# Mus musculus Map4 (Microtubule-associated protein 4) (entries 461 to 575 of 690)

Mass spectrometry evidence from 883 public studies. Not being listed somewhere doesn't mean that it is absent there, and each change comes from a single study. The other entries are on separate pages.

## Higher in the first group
PGN4.9 nanoadjuvant vs no nanoadjuvant, in IL-4-polarised macrophages [bone marrow-derived macrophages from C57BL/6 mice differentiated in culture with M-CSF]: 4.2-fold (n=3)
Fa2h knockout vs wild type, at 13 months of age [myelin purified from brains of mice]: 1.5-fold (n=3)
high-fat diet vs normal chow diet [interscapular brown adipose tissue of mice]: 1.6-fold (n=4)
Emc3 knockout vs floxed control [brown adipose tissue of mice]: 1.5-fold (n=3)
PD184352 (2 uM) vs no inhibitor, both GP33-stimulated for 24 h [CD8 T cells sorted from lymph nodes of P14 TCR-transgenic mice after in vitro peptide stimulation]: 1.6-fold (n=3)
neonatal vs normal-hearing adult [cochleae of male BALB/c mice vs cochleae of adult male BALB/c mice]: 2.1-fold (n=3)
2i + LIF medium vs serum + LIF medium [chromatin purified by SPACE from 46C mouse embryonic stem cells]: 1.7-fold (n=2)
heterozygous Chchd10 mutant knock-in vs wild type [heart tissue of mice]: 1.3-fold (n=4)
cardiac-specific Cox10 knockout vs wild type [heart of young mice]: 1.4-fold (n=5)
LPS (24 h) vs untreated, in wild type cells [immortalized adult-derived mouse microglial (IMG) cells]: 1.5-fold (n=3)
Pam3CSK4 (100 ng/mL, 6 h) vs untreated [immortalized bone-marrow-derived macrophages from mice]: 3.1-fold (n=3)
extracellular Kdo2-lipid A (1 ng/mL, 24 h) vs untreated [immortalized bone-marrow-derived macrophages from mice]: 3.4-fold (n=3)
transfected Kdo2-lipid A (1 ng/mL, 24 h) vs untreated [immortalized bone-marrow-derived macrophages from mice]: 2.9-fold (n=3)
Pam3CSK4 priming then transfected Kdo2-lipid A vs untreated [immortalized bone-marrow-derived macrophages from mice]: 4.6-fold (n=3)
Pam3CSK4 priming then transfected lipid IVa vs untreated [immortalized bone-marrow-derived macrophages from mice]: 2.6-fold (n=3)
LPS (6 h) vs untreated [immortalized mouse macrophages (wild type)]: 2.1-fold (n=3)
high-fat diet-induced obesity vs chow-fed control [inguinal white adipose tissue of adult male C57BL/6J mice]: 2.3-fold (n=5)
unilateral ureteral obstruction vs sham operation [kidney of adult mice]: quantified only in UUO (n=5)
liver-specific Uox knockout vs control [kidney of mice with hepatocyte-specific Uox deletion and control mice]: 1.5-fold (n=6)
hepatocyte-specific HyD-LIR-Venus expression (Alb-Cre) vs HyD-LIR flox/flox control without Cre [livers of 5-week-old HyD-LIR flox/flox mice]: 2.4-fold
CCl4 vs olive oil control [liver of male C57BL/6 mice]: 1.5-fold (n=3)
hepatocyte Tsc1 knockout with RagA GTP vs wild type [livers of adult female mice after 24 h fasting]: 1.8-fold (n=4)
advanced NASH (fibrotic) vs normal [liver of mice]: 1.7-fold (n=8)
high-fat diet vs regular chow diet, 6 months [liver of Ldlr-deficient mice]: 2-fold (n=6)
hepatocyte-specific Atg7 knockout vs control [cytoplasmic fraction of livers from 3-month-old C57BL/6 mice]: 2.2-fold
hepatocyte Atg7 knockout with p62 S351A vs control [cytoplasmic fraction of livers from 3-month-old C57BL/6 mice]: 1.8-fold
tirapazamine-resistant subline (kept in 5 µM tirapazamine) vs parental line [mouse MH22a hepatoma cells]: 1.4-fold (n=3)
E17 vs E15.5 [polysome fraction from neocortex of CD-1 mice]: 2.5-fold (n=3)
postnatal day 5 vs day 2 [oocytes isolated from mouse ovaries]: 1.8-fold (n=6)
cerulein-induced acute pancreatitis vs sham [pancreas of mice]: 1.8-fold (n=6)
beta-cell Vps41 knockout vs floxed control [pancreatic islets of female mice]: 1.7-fold (n=3)
round spermatids vs late diplotene spermatocytes [sorted male germ cells from mouse testis]: 1.6-fold (n=3)
activated (CD11a-positive) vs control (CD11a-negative) CD4+ T cells, in wild-type mice [flow-sorted splenic CD4+ T cells from Plasmodium chabaudi-infected mice at day 6 of infection]: 1.7-fold (n=3)
smooth muscle-specific LRP1 knockout vs wild type [superior mesenteric artery of 14-week-old mice]: 2.3-fold (n=4)

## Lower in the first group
low-quality vs standard-quality feeder layer, medium at 6 h [conditioned medium of lethally irradiated mouse 3T3-J2 fibroblast feeder cells]: 2.7-fold (n=3)
methyl beta-cyclodextrin (24 h) vs vehicle [membrane fraction of bone marrow cells from INR leukemic mice cultured ex vivo]: 1.6-fold (n=3)
M1 polarisation vs M0, wild-type macrophages [conditioned medium (secretome) of cultured wild-type mouse bone marrow-derived macrophages]: 1.7-fold (n=4)
4 weeks vs 1 week of age [brain of C57BL/6J mice]: 1.5-fold (n=9)
CD3/CD28 activation for 24 h vs non-stimulated, empty vector [primary CD4+ T cells from mice transduced with an empty vector]: 1.8-fold (n=4)
CD3/CD28 activation for 48 h vs non-stimulated, empty vector [primary CD4+ T cells from mice transduced with an empty vector]: 1.8-fold (n=4)
insulin glargine vs vehicle, in Atm knockout [cerebellum of adult mice]: 2.1-fold (n=3)
DSS colitis day 10 vs healthy [decellularized extracellular matrix of colon from mice]: 1.7-fold (n=5)
wild-type C. rodentium-attached cells (6 dpi) vs uninfected [EpCAM+ colonic epithelial cells sorted from distal colon of C57BL/6 mice]: 2.6-fold (n=3)
CRM12 C. rodentium-attached cells (6 dpi) vs uninfected [EpCAM+ colonic epithelial cells sorted from distal colon of C57BL/6 mice]: 3-fold (n=3)
CYLD-deficient vs wild-type, day 3 of reprogramming [mouse embryonic fibroblasts and early iPSC colonies during reprogramming with Yamanaka factors]: 1.9-fold (n=3)
CYLD-deficient vs wild-type, day 4 of reprogramming [mouse embryonic fibroblasts and early iPSC colonies during reprogramming with Yamanaka factors]: 2.9-fold (n=3)
48 h of epiblast-like cell induction vs untreated [mouse embryonic stem cells (E14TG2a) differentiated towards epiblast-like cells]: 1.9-fold (n=4)
72 h of epiblast-like cell induction vs untreated [mouse embryonic stem cells (E14TG2a) differentiated towards epiblast-like cells]: 2.2-fold (n=4)
serum/LIF steady state vs 2iL ground state [mouse E14Tg2a embryonic stem cells]: 1.8-fold (n=3)
2iL to serum/LIF for 3 days vs 2iL [mouse E14Tg2a embryonic stem cells]: 1.7-fold (n=3)
2iL to serum/LIF for 7 days vs 2iL [mouse E14Tg2a embryonic stem cells]: 1.5-fold (n=3)
XO vs XX wild type [female 1.8 XX mouse embryonic stem cells]: 1.7-fold (n=6)
epiblast-like cells (48 h differentiation) vs naive embryonic stem cells, both wild type [epiblast-like cells differentiated for 48 h from mouse J1 embryonic stem cells vs naive mouse J1 embryonic stem cells cultured in 2i/LIF]: 1.6-fold (n=3)
96 h vs 0 h [mouse embryonic stem cell-derived gastruloids]: 1.5-fold (n=3)
120 h vs 0 h [mouse embryonic stem cell-derived gastruloids]: 1.6-fold (n=3)
48 h vs 0 h [mouse embryonic stem cell-derived gastruloids]: 1.8-fold (n=3)
72 h vs 0 h [mouse embryonic stem cell-derived gastruloids]: 2.3-fold (n=3)
4 weeks vs 1 week of age [kidney of C57BL/6J mice]: 1.9-fold (n=10)
HPRT1 DsiRNA lipid nanoparticles vs no lipid nanoparticles, LDLR knockout [liver of mice]: 1.8-fold (n=3)
p62 T352A knock-in vs p62 wild type, both with hepatocyte Atg7 knockout [cytoplasmic fraction of livers from 3-month-old C57BL/6 mice]: 1.9-fold
osmotic stress (sucrose 450 mosm/L, 24 h) vs control medium, both mock transfected [mouse embryonic fibroblast (MEF) cells]: 1.8-fold (n=5)
osmotic stress (sucrose 450 mosm/L, 24 h) vs control medium, both Bpgm knockdown [mouse embryonic fibroblast (MEF) cells]: 1.7-fold (n=5)
APP NL-G-F knock-in vs wild type, 12 months old [CD11b-positive microglia isolated from cerebrum of mice]: 1.6-fold (n=3)
4F mini-oocytes (day 21) vs in vivo fully grown oocytes [oocyte-like cells (mini-oocytes) induced in culture from mouse embryonic stem cells vs fully grown oocytes collected from ovaries of mice]: 2-fold (n=3)
8F mini-oocytes (day 21) vs in vivo fully grown oocytes [oocyte-like cells (mini-oocytes) induced in culture from mouse embryonic stem cells vs fully grown oocytes collected from ovaries of mice]: 2.1-fold (n=3)
24 h 2D culture of primary hepatocytes vs whole liver [primary hepatocytes isolated from liver of adult male C57BL/6NTac mice and 2D-cultured vs liver of adult male C57BL/6NTac mice]: 3.1-fold (n=8)
DMXAA (4 h) vs DMSO [serum-free conditioned medium of mouse RAW264.7 macrophage cells]: 2.6-fold (n=3)
corneal abrasion (18 h) vs basal, in Pax6+/+ mice [tears of adult female mice]: 1.6-fold (n=5)

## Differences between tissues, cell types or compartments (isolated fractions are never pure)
brain capillary fraction vs whole brain lysate [Mus musculus]: 1.8-fold lower (n=4)
isolated brain endothelial cells vs full brain tissue [Mus musculus]: 3.2-fold higher (n=4)
cerebellum vs frontal cortex [Mus musculus]: 2.1-fold higher (n=8)
GFP-positive interneurons vs GFP-negative cells, both sham [Mus musculus]: 2.5-fold lower (n=6)
dentate gyrus granule cells vs CA pyramidal cells [Mus musculus]: 1.7-fold lower (n=2)
dorsal spinal cord vs dorsal root ganglia [Mus musculus]: 1.9-fold lower (n=6)
heart vs skeletal muscle [Mus musculus]: 2.4-fold lower (n=4)
hippocampus vs cerebral cortex [Mus musculus]: 2-fold higher (n=16)
kidney vs brain [Mus musculus]: 3.1-fold lower (n=2)
kidney vs brain [Mus musculus]: 2-fold lower (n=2)
liver vs brain [Mus musculus]: 3.4-fold lower (n=2)
liver vs brain [Mus musculus]: 2.2-fold lower (n=2)
lung vs liver [Mus musculus membranes]: 68-fold higher (n=3)
lung vs liver, ZT7 [Mus musculus nuclear extract]: 4.1-fold higher (n=3)
lung vs liver, ZT10 [Mus musculus nuclear extract]: 3.6-fold higher (n=3)
mesangial cells vs endothelial cells [Mus musculus]: 2.7-fold lower (n=5)
nucleus vs cytosol [mouse neural stem cells]: 2.6-fold lower (n=4)
sorted mast cells vs total peritoneal exudate cells [Mus musculus]: 1.6-fold lower (n=6)
podocytes vs endothelial cells [Mus musculus]: 2.5-fold lower (n=5)
preCFU-E vs preMegE, both wild type [Mus musculus]: 1.5-fold lower (n=3)
outer nuclear layer vs photoreceptor segments, in control mice [Mus musculus]: 1.6-fold higher (n=6)
epithelial cell-enriched fraction vs whole jejunum tissue [Mus musculus]: 1.9-fold lower (n=9)
TIS vs parental cell lysate [Mus musculus T-cell blasts]: 2.7-fold lower (n=3)
exosomes vs parental cell lysate [Mus musculus T-cell blasts]: 19-fold lower (n=3)

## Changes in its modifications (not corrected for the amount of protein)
S1046 phosphorylation (P27546): BCNU and auranofin (2 h) vs untreated, both without insulin [3T3-L1 adipocytes differentiated in culture from fibroblasts]: 2.4-fold lower (n=4)
S1046 phosphorylation (P27546): BCNU and auranofin (2 h) vs untreated, both stimulated with insulin [3T3-L1 adipocytes differentiated in culture from fibroblasts]: 1.9-fold lower (n=4)
S1046 phosphorylation (P27546): chronic insulin vs untreated, both insulin-stimulated [mouse 3T3-L1 adipocytes differentiated in culture]: 1.7-fold higher (n=4)
S1046 phosphorylation (P27546): dexamethasone vs untreated, both insulin-stimulated [mouse 3T3-L1 adipocytes differentiated in culture]: 1.5-fold lower (n=4)
S1046 phosphorylation (P27546): TNF vs untreated, both insulin-stimulated [mouse 3T3-L1 adipocytes differentiated in culture]: 1.6-fold higher (n=4)
S1046 phosphorylation (P27546): dexamethasone vs untreated, both unstimulated [mouse 3T3-L1 adipocytes differentiated in culture]: 1.7-fold lower (n=4)
S1046 phosphorylation (P27546): JAK2 V617F vs wild-type JAK2, both untreated [mouse Ba/F3 pro-B cells expressing JAK2]: 2.5-fold lower (n=4)
S1046 phosphorylation (P27546): EPO vs untreated, wild-type JAK2 [mouse Ba/F3 pro-B cells expressing JAK2]: 2.1-fold lower (n=4)
S1046 phosphorylation (P27546): ruxolitinib and EPO vs EPO alone, wild-type JAK2 [mouse Ba/F3 pro-B cells expressing JAK2]: 2.3-fold higher (n=4)
S1046 phosphorylation (P27546): Ybx1 shRNA knockdown vs non-targeting shRNA [mouse Ba/F3 pro-B cells expressing JAK2 V617F]: 1.6-fold lower (n=4)
S1046 phosphorylation (P27546): P301S (PS19) tauopathy model vs wild type [brain (anterior left hemisphere) of mice]: 1.6-fold higher (n=4)
S1046 phosphorylation (P27546): 1-NM-PP1 vs DMSO pretreatment, both with 4OHT induction [Erk1-knockout, Erk2-null mouse embryonic stem cells expressing analogue-sensitive Erk2 Q103A and inducible cRAF-ErT2]: 1.6-fold higher (n=3)
S1046 phosphorylation (P27546): long-acting glucagon analogue vs vehicle, chow diet [liver of mice]: 1.8-fold lower (n=4)
S1046 phosphorylation (P27546): 450 mOsm/l medium vs 350 mOsm/l control, both at 37 °C [quiescent primary lung fibroblasts from mice, grown to confluence in culture]: 1.8-fold lower (n=2)
S1046 phosphorylation (P27546): compound 258 (2 h) vs vehicle (2 h) [muscle bundles of mice]: 1.6-fold lower (n=5)
S1046 phosphorylation (P27546): compound 258 (30 min) vs vehicle (30 min) [muscle bundles of mice]: 1.6-fold lower (n=5)
S1046 phosphorylation (P27546): day 3 vs day 1 after plating, Erk1 R84H [mouse NIH3T3 cell clones stably expressing human Erk1]: 2.9-fold lower (n=3)
S1124 phosphorylation (P27546): chronic insulin vs untreated, both insulin-stimulated [mouse 3T3-L1 adipocytes differentiated in culture]: 2.2-fold higher (n=4)
S1124 phosphorylation (P27546): TNF vs untreated, both insulin-stimulated [mouse 3T3-L1 adipocytes differentiated in culture]: 2.8-fold higher (n=4)
S1124 phosphorylation (P27546): TNF vs untreated, both unstimulated [mouse 3T3-L1 adipocytes differentiated in culture]: 2.6-fold higher (n=4)
S1124 phosphorylation (P27546): day 3 vs day 1 after plating, wild-type Erk1 [mouse NIH3T3 cell clones stably expressing human Erk1]: 3.4-fold lower (n=3)
S254 phosphorylation (P27546): 4OHT induction of cRAF-ErT2 (2 h) vs non-induced, both with DMSO [Erk1-knockout, Erk2-null mouse embryonic stem cells expressing analogue-sensitive Erk2 Q103A and inducible cRAF-ErT2]: 1.5-fold higher (n=3)
S254 phosphorylation (P27546): pilocarpine-induced status epilepticus vs mock treatment, both 4 h after, diazepam given to both [hippocampus of adult male C57BL/6N mice]: 1.7-fold higher (n=4)